**Dcps (m7GpppX diphosphatase), Drosophila melanogaster [Q9VNH5]**

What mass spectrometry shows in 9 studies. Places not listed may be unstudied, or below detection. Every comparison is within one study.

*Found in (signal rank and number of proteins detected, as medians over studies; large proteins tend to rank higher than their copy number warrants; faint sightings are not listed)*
• embryo  no. 490 of 1600 (1 study)
• S2R+ cells  no. 1400 of 4200 (1 study)
• midgut  no. 1500 of 2400 (1 study)
• prepupa  no. 2600 of 6900 (1 study)
• head  no. 2300 of 4600 (2 studies, 1600 to 3000)
• larva  no. 2600 of 5100 (2 studies, 2400 to 2800)
• testis  no. 3300 of 5700 (1 study)

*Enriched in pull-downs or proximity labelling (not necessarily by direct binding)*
• GFP-Muskelin pull-down vs non-transgenic control pull-down — anti-GFP pull-downs from 0-2 hour old Drosophila melanogaster embryos — quantified only in GFP-Muskelin (n=2)